== Chmp4b, Charged multivesicular body protein 4B in Rattus norvegicus [M0RCH6] ==

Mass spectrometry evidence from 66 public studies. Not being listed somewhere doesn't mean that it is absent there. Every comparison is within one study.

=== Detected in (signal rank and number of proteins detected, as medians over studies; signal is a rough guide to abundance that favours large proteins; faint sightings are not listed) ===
• cultured neuronal cells | #540 of 6300 (1 study)
• kidney tubules | #660 of 5900 (1 study)
• PC12 cells | #550 of 3900 (1 study)
• glomerulus | #820 of 6200 (1 study)
• heart primordium | #940 of 7200 (1 study)
• primitive heart tube | #940 of 7100 (1 study)
• blood | #500 of 1400 (1 study)
• bone marrow mesenchymal stromal cells | #1200 of 7300 (1 study)
• medial prefrontal cortex | #950 of 4500 (1 study)
• lung | #1200 of 7600 (2 studies, 950 to 1500)
• cortical neurons | #840 of 3300 (2 studies, 760 to 920)
• cerebellum molecular layer | #1100 of 5100 (1 study)
• submandibular gland | #1100 of 4700 (1 study)
• INS-1E cells | #1200 of 6300 (2 studies, 900 to 1600)
• spermatids | #1000 of 4200 (1 study)
• spermatocytes | #1100 of 4300 (1 study)
• spinal dorsal horn | #690 of 1700 (1 study)
• biotube graft | #690 of 1600 (1 study)
• cerebellar white matter | #1200 of 4900 (1 study)
• urine | #780 of 1900 (1 study)
• testis | #1200 of 4400 (2 studies, 1100 to 1300)
• hippocampus | #1300 of 4600 (8 studies, middle half 1100 to 1600)
• cerebral cortex | #1200 of 3900 (1 study)
• nucleus accumbens | #1500 of 5900 (2 studies, 1300 to 1600)
• INS-1 cells | #1400 of 5000 (1 study)
• NR8383 cells | #1500 of 6000 (1 study)
• colon | #830 of 1800 (1 study)
• heart | #1400 of 4500 (6 studies, 850 to 4600)
• astrocytes | #1300 of 3700 (1 study)
• neocortex | #1200 of 3300 (1 study)
• visual cortex | #960 of 1900 (1 study)
• skeletal muscle | #1300 of 3400 (1 study)
• brain | #1300 of 3300 (5 studies, 540 to 2000)
• thymus | #1400 of 3800 (1 study)
• kidney | #2000 of 7300 (3 studies, 1500 to 2400)
• Sertoli cells | #1500 of 4400 (1 study)
• neurointermediate lobe of pituitary | #2100 of 7400 (2 studies, 990 to 3300)
• trigeminal ganglion | #1800 of 4800 (1 study)
• atrial cardiomyocytes | #1800 of 4400 (1 study)
• RCS cells | #1600 of 3400 (1 study)
• spinal cord | #2300 of 6700 (2 studies, 1400 to 3100)
• R28 cells | #1800 of 4200 (1 study)
• medial amygdala | #2000 of 4500 (1 study)
• heart left ventricle | #1700 of 3400 (3 studies, 1600 to 1900)
• cardiomyocytes | #1600 of 3000 (1 study)
• liver | #1800 of 3600 (4 studies, 1400 to 1900)
• cardiac fibroblasts | #1700 of 2800 (1 study)
• oligodendrocyte precursor cells | #2300 of 3400 (1 study)
• frontal cortex | #3700 of 5800 (2 studies, 3200 to 4200)

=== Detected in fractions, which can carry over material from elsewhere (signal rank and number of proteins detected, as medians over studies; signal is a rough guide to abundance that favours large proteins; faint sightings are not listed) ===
• INS-1E cells, cytoplasm | #790 of 6800 (1 study)

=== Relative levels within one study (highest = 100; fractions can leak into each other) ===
• lung 100, testis 87, skeletal muscle 63, kidney 41
• fractions of INS-1E cells: cytoplasm 100, whole 29, membranes 2, nucleus 2

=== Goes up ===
• 7-day myotubes vs undifferentiated myoblasts, in membrane-enriched fraction of rat L6 myoblast cell line differentiated into myotubes: 1.5× (n=3)
• Torin1 vs untreated, wild type, in rat RCS chondrosarcoma cells: 1.6× (n=4)

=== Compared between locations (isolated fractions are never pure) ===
• synaptic vesicle fraction vs synaptosome fraction, in Rattus norvegicus brain: 12× lower (n=3)
• defect callus with scaffold vs contralateral bone, diabetic rats, 21 days, in femoral bone tissue of rats: 1.4× higher (n=4)
• cytoplasm vs total lysate, in Rattus norvegicus INS-1E cells: 2.2× higher (n=3)
• membrane fraction vs total lysate, in Rattus norvegicus INS-1E cells: 16× lower (n=3)
• nucleus vs total lysate, in Rattus norvegicus INS-1E cells: 11× lower (n=3)
• lung vs kidney, in Rattus norvegicus: 2.2× higher (n=4)
• leg muscle vs kidney, in Rattus norvegicus: 1.7× higher (n=4)
• testis vs kidney, in Rattus norvegicus: 2.2× higher (n=4)